**Hemolymph proteome of adult female Aedes aegypti mosquitoes injected with control dsRNA (rows 1–229 of 1147)**

Hemolymph, the circulating fluid of insects, was collected from adult female Aedes aegypti mosquitoes by clipping the proboscis and gently pressing the thorax, pooling many mosquitoes per sample. The mosquitoes had been injected into the thorax five days earlier with double-stranded RNA against the bacterial LacZ gene, a standard non-targeting control for RNA interference experiments. These mosquitoes served as the baseline for a study of Toll immune pathway activation.

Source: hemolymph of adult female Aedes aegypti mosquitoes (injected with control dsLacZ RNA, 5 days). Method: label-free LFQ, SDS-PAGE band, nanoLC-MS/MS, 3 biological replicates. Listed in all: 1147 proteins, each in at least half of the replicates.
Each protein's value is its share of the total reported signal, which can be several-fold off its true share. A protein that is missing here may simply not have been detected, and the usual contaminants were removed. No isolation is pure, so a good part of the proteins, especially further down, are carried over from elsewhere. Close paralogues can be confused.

gene_name,accession,protein_name,amount (ppm)
AAEL009955,AAEL009955-PB,unspecified product,50000
AAEL001951,AAEL001951-PA,actin,37000
AAEL015116,AAEL015116-PA,prophenoloxidase,26000
AAEL006102,AAEL006102-PA,gelsolin precursor,26000
AAEL015458,AAEL015458-PA,transferrin,25000
AAEL002023,AAEL002023-PA,imaginal disc growth factor,24000
AAEL011763,AAEL011763-PA,prophenoloxidase,22000
AAEL002720,AAEL002720-PA,Serine Protease Inhibitor (serpin) likely cleavage at V/V.,21000
AAEL014078,AAEL014078-PB,"serine protease inhibitor, serpin",18000
AAEL006576,AAEL006576-PA,"clip-domain serine protease, putative",16000
AAEL007383,AAEL007383-PG,"secreted ferritin G subunit precursor, putative",16000
AAEL009993,A0A1S4FPC9,Salivary gland surface protein 1,16000
AAEL009629,AAEL009629-PB,"endoU protein, putative",15000
AAEL012783,AAEL012783-PA,protease m1 zinc metalloprotease,12000
AAEL005199,AAEL005199-PA,Carboxylic ester hydrolase,12000
AAEL001965,A0A1S4F0I0,Bacteria-responsive protein 1,11000
AAEL002595,AAEL002595-PB,serine protease,11000
AAEL007385,AAEL007385-PD,Ferritin subunit Precursor (EC 1.16.3.1)(Ferritin heavy chain-like protein)(AeFer(H)),10000
AAEL002158,AAEL002158-PA,"secreted ferritin G subunit precursor, putative",10000
AAEL025784,AAEL025784-PA,unspecified product,10000
AAEL022578,AAEL022578-PA,Clip-domain serine protease,9200
AAEL001022,AAEL001022-PA,anterior fat body protein,9000
AAEL008607,AAEL008607-PD,,8700
AAEL000064,AAEL000064-PA,"dopachrome-conversion enzyme (DCE) isoenzyme, putative",8000
AAEL011764,AAEL011764-PA,prophenoloxidase,8000
AAEL006323,AAEL006323-PA,unspecified product,8000
AAEL012086,AAEL012086-PA,leucine-rich immune protein (Long),7500
AAEL008620,AAEL008620-PA,"D7 protein, putative",7400
AAEL002610,AAEL002610-PA,serine protease,7300
AAEL016972,AAEL016972-PC,unspecified product,7000
AAEL006962,AAEL006962-PB,unspecified product,6900
AAEL005766,AAEL005766-PA,Fructose-bisphosphate aldolase,6800
AAEL000372,AAEL000372-PA,myo inositol monophosphatase,6700
AAEL006674,AAEL006674-PA,Clip-Domain Serine Protease family B.,6200
AAEL024406,AAEL024406-PA,unspecified product,6000
AAEL014913,AAEL014913-PC,Pyruvate kinase,5800
AAEL005665,AAEL005665-PA,Serine Protease Inhibitor (serpin) likely cleavage at T/I.,5700
AAEL006568,AAEL006568-PA,serine protease,5700
AAEL006377,AAEL006377-PA,leucine-rich immune protein (Coil-less),5600
AAEL007374,AAEL007374-PA,"yellow protein precursor, putative",5300
AAEL006347,AAEL006347-PA,Apyrase Precursor (EC 3.6.1.5)(Adenosine diphosphatase)(ATP-diphosphohydrolase)(ATP-diphosphatase)(ADPase)(Allergen Aed a 1),5300
AAEL013936,AAEL013936-PE,Serine Protease Inhibitor (serpin) likely cleavage at I/S. Transcript A.,5000
AAEL028188,AAEL028188-PD,unspecified product,5000
D7,P18153,Long form salivary protein D7L1,5000
AAEL004988,AAEL004988-PA,Phosphoglycerate kinase,4700
AAEL020579,AAEL020579-PA,unspecified product,4600
AAEL004022,AAEL004022-PA,unspecified product,4600
AAEL003888,AAEL003888-PD,ubiquitin,4500
AAEL002593,AAEL002593-PA,serine protease,4400
AAEL001641,AAEL001641-PB,"deoxyribonuclease I, putative",4300
AAEL011206,AAEL011206-PB,"aminoacylase, putative",4300
AAEL013501,AAEL013501-PA,prophenoloxidase,4200
AAEL001794,AAEL001794-PB,macroglobulin/complement,4200
AAEL008468,AAEL008468-PA,cysteine synthase,4100
AAEL002600,AAEL002600-PD,serine protease,4100
AAEL020823,AAEL020823-PA,unspecified product,4100
AAEL017451,AAEL017451-PB,Angiotensin-converting enzyme,4100
AAEL005772,Q1HRL7,Odorant-binding protein 22,4000
AAEL001588,AAEL001588-PA,glutamate carboxypeptidase,4000
AAEL011741,AAEL011741-PF,glutathione transferase,3900
AAEL016984,AAEL016984-PA,Glyceraldehyde-3-phosphate dehydrogenase,3800
AAEL000028,AAEL000028-PA,Clip-Domain Serine Protease family B.,3800
AAEL006028,AAEL006028-PA,unspecified product,3700
AAEL000668,AAEL000668-PA,unspecified product,3600
AAEL001593,AAEL001593-PD,glycerol-3-phosphate dehydrogenase,3500
AAEL023353,AAEL023353-PA,unspecified product,3500
AAEL003889,AAEL003889-PA,Gram-Negative Binding Protein (GNBP) or Beta-1 3-Glucan Binding Protein (BGBP).,3500
AAEL001964,AAEL001964-PA,"protein serine/threonine kinase, putative",3400
D7L2,Q0IF93,Long form salivary protein D7L2,3400
AAEL008789,AAEL008789-PA,"apolipophorin-III, putative",3400
AAEL008364,AAEL008364-PA,Serine Protease Inhibitor (serpin) likely cleavage at S/S.,3400
AAEL001797,AAEL001797-PA,"endopeptidase clp, putative",3400
AAEL028034,AAEL028034-PB,unspecified product,3400
AAEL013492,AAEL013492-PB,prophenoloxidase,3300
AAEL000024,AAEL000024-PC,"dopachrome-conversion enzyme (DCE), putative",3300
AAEL001020,AAEL001020-PB,anterior fat body protein,3300
AAEL006971,AAEL006971-PA,unspecified product,3300
AAEL001851,AAEL001851-PC,unspecified product,3100
AAEL000650,AAEL000650-PA,unspecified product,3100
CPB1,A0A1S4F020,Carboxypeptidase B1,3100
AAEL029072,AAEL029072-PA,unspecified product,3000
AAEL000099,AAEL000099-PA,Clip-Domain Serine Protease family B.,2800
AAEL008167,AAEL008167-PD,aspartate ammonia lyase,2800
AAEL029073,AAEL029073-PA,unspecified product,2800
AAEL002254,AAEL002254-PA,unspecified product,2800
AAEL022931,AAEL022931-PA,unspecified product,2800
AAEL008397,AAEL008397-PB,Glutathione peroxidase,2700
AAEL002585,AAEL002585-PA,serine protease,2700
AAEL012311,AAEL012311-PC,"vitellogenin, putative",2700
AAEL000074,AAEL000074-PA,Clip-Domain Serine Protease family B.,2700
AAEL002629,AAEL002629-PB,serine protease,2700
AAEL019526,AAEL019526-PA,unspecified product,2600
AAEL013496,AAEL013496-PA,prophenoloxidase,2600
AAEL019767,AAEL019767-PB,unspecified product,2600
AAEL024975,AAEL024975-PA,unspecified product,2500
AAEL006585,AAEL006585-PA,unspecified product,2500
AAEL020192,AAEL020192-PA,unspecified product,2400
AAEL002624,AAEL002624-PA,serine protease,2400
AAEL005656,AAEL005656-PB,"myosin heavy chain, nonmuscle or smooth muscle",2400
AAEL009185,AAEL009185-PA,arginine or creatine kinase,2400
AAEL017345,AAEL017345-PA,unspecified product,2400
AAEL000387,AAEL000387-PB,unspecified product,2300
AAEL013984,AAEL013984-PA,unspecified product,2300
AAEL018102,AAEL018102-PB,unspecified product,2300
AAEL011169,AAEL011169-PA,hexamerin 2 beta,2300
AAEL002833,A0A1S4F2V5,Cathepsin L-like peptidase,2300
AAEL006968,AAEL006968-PA,unspecified product,2200
AAEL002761,AAEL002761-PAC,tropomyosin invertebrate,2200
AAEL003600,A0A1S4F550,Salivary protein SG34,2100
AAEL017023,AAEL017023-PB,unspecified product,2100
AAEL024669,AAEL024669-PB,unspecified product,2100
AAEL026955,AAEL026955-PA,unspecified product,2100
AAEL001402,AAEL001402-PA,leucine-rich immune protein (Short),2100
AAEL002759,AAEL002759-PE,tropomyosin invertebrate,2000
AAEL013407,AAEL013407-PA,Catalase,2000
AAEL001091,AAEL001091-PA,Malic enzyme,2000
AAEL008485,AAEL008485-PA,unspecified product,2000
AAEL014544,AAEL014544-PA,prophenoloxidase,1900
AAEL003601,Q17F11,Neutrophil-stimulating factor 1,1900
AAEL002601,AAEL002601-PB,Clip-Domain Serine Protease family A. Protease homologue.,1900
AAEL021023,AAEL021023-PA,unspecified product,1900
AAEL005521,AAEL005521-PA,prolylcarboxypeptidase,1900
AAEL008050,AAEL008050-PA,unspecified product,1800
AAEL002696,AAEL002696-PA,unspecified product,1800
AAEL005064,AAEL005064-PA,Clip-Domain Serine Protease family B.,1800
AAEL007796,AAEL007796-PC,Clip-Domain Serine Protease family D,1700
AAEL026975,AAEL026975-PA,unspecified product,1700
AAEL024228,AAEL024228-PA,unspecified product,1700
AAEL000037,AAEL000037-PA,Clip-Domain Serine Protease family B.,1700
AAEL013353,AAEL013353-PG,Profilin,1600
AAEL017096,AAEL017096-PA,Elongation factor 1-alpha,1500
AAEL013279,AAEL013279-PB,peptidyl-prolyl cis-trans isomerase (cyclophilin),1500
AAEL010464,AAEL010464-PG,glutamate dehydrogenase,1500
AAEL002730,AAEL002730-PA,Serine Protease Inhibitor (serpin) likely cleavage at R/V.,1500
AAEL002959,AAEL002959-PA,brain chitinase and chia,1500
AAEL002580,AAEL002580-PB,unspecified product,1500
AAEL002704,AAEL002704-PB,Serine Protease Inhibitor (serpin) homologue,1500
AAEL003243,AAEL003243-PA,Clip-Domain Serine Protease family B.,1500
AAEL015533,AAEL015533-PA,unspecified product,1400
AAEL000749,AAEL000749-PA,Angiopoietin-like protein variant,1400
AAEL019868,AAEL019868-PA,unspecified product,1400
AAEL010867,AAEL010867-PA,serine protease,1400
AAEL001969,AAEL001969-PA,"protein serine/threonine kinase, putative",1400
AAEL000726,AAEL000726-PA,fibrinogen and fibronectin,1400
AAEL002686,AAEL002686-PA,"testisin precursor, putative",1400
AAEL018103,AAEL018103-PA,unspecified product,1400
AAEL002301,AAEL002301-PA,serine protease,1300
AAEL005961,AAEL005961-PA,actin,1300
AAEL026805,AAEL026805-PA,unspecified product,1300
AAEL024482,AAEL024482-PA,unspecified product,1300
AAEL000569,AAEL000569-PA,"omega-crystallin, putative",1300
AAEL008893,AAEL008893-PC,xaa-pro dipeptidase pepd/pepq(e.coli),1200
AAEL020960,AAEL020960-PA,Carboxypeptidase A,1200
AAEL011789,Q16P20,"Probable citrate synthase 2, mitochondrial",1200
AAEL006434,AAEL006434-PA,"serine protease, putative",1200
AAEL005617,AAEL005617-PC,UTP-glucose-1-phosphate uridylyltransferase 2,1200
AAEL000793,A0A1S4EWW7,Venom allergen-1,1200
AAEL008936,AAEL008936-PB,unspecified product,1200
AAEL010128,AAEL010128-PA,leucine-rich immune protein (Long),1100
AAEL013032,AAEL013032-PC,unspecified product,1100
AAEL012353,AAEL012353-PA,C-Type Lectin (CTL).,1100
AAEL003182,AAEL003182-PA,Serine Protease Inhibitor (serpin) homologue - unlikely to be inhibitory.,1100
AAEL001414,AAEL001414-PA,leucine-rich immune protein (Short),1100
AAEL001306,AAEL001306-PA,unspecified product,1100
AAEL025514,AAEL025514-PA,unspecified product,1100
AAEL005769,AAEL005769-PC,glucose dehydrogenase,1000
AAEL004088,AAEL004088-PH,aldo-keto reductase,1000
AAEL011007,AAEL011007-PA,fibrinogen and fibronectin,1000
AAEL008099,AAEL008099-PA,"Procollagen-lysine,2-oxoglutarate 5-dioxygenase",1000
AAEL012538,AAEL012538-PA,leucine-rich immune protein (Short),1000
AAEL004863,AAEL004863-PB,unspecified product,1000
AAEL012712,AAEL012712-PA,Clip-Domain Serine Protease family C.,980
AAEL011197,AAEL011197-PC,actin,980
AAEL021784,AAEL021784-PA,Putative cop9 signalosome complex subunit,980
AAEL003279,AAEL003279-PA,"clip-domain serine protease, putative",970
AAEL013990,AAEL013990-PB,hexamerin 2 beta,960
AAEL008844,AAEL008844-PA,"calcium-binding protein, putative",960
AAEL018131,AAEL018131-PB,unspecified product,950
AAEL004081,AAEL004081-PA,dj-1 protein (park7),950
AAEL017455,AAEL017455-PB,unspecified product,940
AAEL005641,AAEL005641-PA,C-Type Lectin (CTL) - galactose binding.,910
AAEL006271,AAEL006271-PD,copper-zinc (Cu-Zn) superoxide dismutase,890
AAEL014139,AAEL014139-PA,"proacrosin, putative",880
AAEL022352,AAEL022352-PA,unspecified product,880
AAEL029057,AAEL029057-PA,unspecified product,880
AAEL006642,AAEL006642-PA,Tubulin alpha chain,870
AAEL005482,AAEL005482-PA,C-Type Lectin (CTL).,860
AAEL000311,AAEL000311-PC,unspecified product,860
AAEL013171,AAEL013171-PA,heme peroxidase,860
AAEL006333,AAEL006333-PA,"salivary apyrase, putative",850
AAEL004667,AAEL004667-PA,Methyltransf_FA domain-containing protein,850
AAEL020362,AAEL020362-PA,unspecified product,840
AAEL026175,AAEL026175-PA,unspecified product,840
AAEL009852,AAEL009852-PA,unspecified product,830
AAEL026215,AAEL026215-PD,unspecified product,800
AAEL001420,AAEL001420-PA,leucine-rich immune protein (Short),800
AAEL013140,AAEL013140-PA,unspecified product,790
AAEL019468,AAEL019468-PC,unspecified product,770
AAEL002413,AAEL002413-PA,sphingomyelin phosphodiesterase,770
AAEL010139,AAEL010139-PA,"serine protease, putative",770
AAEL019403,AAEL019403-PA,Heat shock cognate 70,750
AAEL010125,AAEL010125-PB,leucine-rich immune protein (Coil-less),740
AAEL002964,AAEL002964-PA,brain chitinase and chia,740
AAEL009927,AAEL009927-PB,unspecified product,740
AAEL026165,AAEL026165-PD,unspecified product,740
AAEL006895,AAEL006895-PD,phosphofructokinase,740
AAEL010866,AAEL010866-PA,serine protease,730
AAEL002969,AAEL002969-PA,brain chitinase and chia,720
AAEL014079,AAEL014079-PA,"serine protease inhibitor, serpin",720
AAEL003413,AAEL003413-PA,F-spondin,710
AAEL003483,AAEL003483-PA,unspecified product,700
AAEL011264,AAEL011264-PB,phosphatidylethanolamine-binding protein,690
AAEL019798,AAEL019798-PA,unspecified product,690
AAEL025217,AAEL025217-PA,unspecified product,680
AAEL002309,AAEL002309-PA,Thioredoxin Peroxidase.,670
AAEL002276,AAEL002276-PA,"serine protease, putative",670
AAEL015682,AAEL015682-PA,Histone H2B,670
AAEL012359,AAEL012359-PA,"nucleoside-diphosphate kinase NBR-A, putative",660
AAEL001401,AAEL001401-PA,leucine-rich immune protein (Short),650
AAEL006693,AAEL006693-PA,uroporphyrinogen decarboxylase,650
AAEL001098,AAEL001098-PA,"clip-domain serine protease, putative",640
AAEL003046,AAEL003046-PB,saposin,640
AAEL003957,AAEL003957-PE,unspecified product,640
AAEL010684,AAEL010684-PA,Trehalose 6-phosphate phosphatase,630
AAEL009291,AAEL009291-PA,retinoid-inducible serine carboxypeptidase (serine carboxypeptidase,630
AAEL015432,AAEL015432-PB,"trypsin, putative",630
AAEL015430,AAEL015430-PB,Clip-Domain Serine Protease family B. Protease homologue.,630
AAEL003697,AAEL003697-PA,Serine Protease Inhibitor (serpin) homologue - unlikely to be inhibitory.,620
AAEL011991,AAEL011991-PA,Clip-Domain Serine Protease family C.,620

Enzymes and regulators of the melanization cascade stand out, including several prophenoloxidases, clip-domain serine proteases, serpins and dopachrome-conversion enzyme, alongside iron-binding transferrin and ferritin subunits. The complement-like leucine-rich immune proteins LRIM1 (AAEL012086) and APL1 (AAEL024406) are also among the more abundant rows. Salivary proteins such as D7, apyrase and salivary gland surface protein 1 are detected, probably because saliva is expressed along with hemolymph when the proboscis is clipped and the thorax pressed.